Chmp1a, Charged multivesicular body protein 1A, Rattus norvegicus

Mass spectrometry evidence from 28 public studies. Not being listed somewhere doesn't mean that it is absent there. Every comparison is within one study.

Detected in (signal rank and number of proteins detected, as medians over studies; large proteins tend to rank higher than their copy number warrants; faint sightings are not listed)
kidney tubules: no. 1400 of 5900 (1 study)
Sertoli cells: no. 1300 of 4400 (1 study)
spermatocytes: no. 1500 of 4300 (1 study)
spermatids: no. 1600 of 4200 (1 study)
cerebral cortex: no. 1500 of 3900 (1 study)
heart: no. 1900 of 5500 (4 studies, 1100 to 2700)
medial prefrontal cortex: no. 1700 of 4500 (1 study)
oligodendrocyte precursor cells: no. 1600 of 3400 (1 study)
glomerulus: no. 2300 of 6200 (1 study)
visual cortex: no. 1300 of 1900 (1 study)
NR8383 cells: no. 2300 of 6000 (1 study)
bone marrow mesenchymal stromal cells: no. 2500 of 7300 (1 study)
kidney: no. 2600 of 7600 (2 studies, 2500 to 2700)
hippocampus: no. 2300 of 5600 (5 studies, 1200 to 3400)
left ventricle: no. 2400 of 5400 (1 study)
left atrium: no. 2500 of 5600 (1 study)
right atrium: no. 2500 of 5700 (1 study)
INS-1E cells: no. 3400 of 10000 (1 study)
right ventricle: no. 2500 of 5300 (1 study)
INS-1 cells: no. 2400 of 5000 (1 study)
R28 cells: no. 2300 of 4200 (1 study)
trigeminal ganglion: no. 2500 of 4800 (1 study)
nucleus accumbens: no. 2900 of 5900 (2 studies, 2400 to 3400)
cardiomyocytes: no. 3000 of 5500 (1 study)
frontal cortex: no. 3400 of 6700 (1 study)
neurointermediate lobe of pituitary: no. 3800 of 7400 (2 studies, 3200 to 4500)
cultured neuronal cells: no. 3700 of 6300 (1 study)

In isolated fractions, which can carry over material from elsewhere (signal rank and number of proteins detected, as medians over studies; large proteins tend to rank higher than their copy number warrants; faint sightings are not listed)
INS-1E cells, cytoplasm: no. 1600 of 6800 (1 study)

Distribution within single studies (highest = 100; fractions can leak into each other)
fractions of INS-1E cells: cytoplasm 100, whole 34, nucleus 8, membranes 7

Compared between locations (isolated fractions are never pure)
cytoplasm vs total lysate — Rattus norvegicus INS-1E cells — 2x higher (n=3)
membrane fraction vs total lysate — Rattus norvegicus INS-1E cells — 6.1x lower (n=3)
nucleus vs total lysate — Rattus norvegicus INS-1E cells — 4.6x lower (n=3)